Title: 3-Oxoadipic acid

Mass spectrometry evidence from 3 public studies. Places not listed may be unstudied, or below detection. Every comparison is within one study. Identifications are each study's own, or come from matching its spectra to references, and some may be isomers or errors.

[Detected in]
rectal tumor (Homo sapiens)  1 study
pupa (Megachile rotundata)  1 study
rumen fluid (Ovis aries)  1 study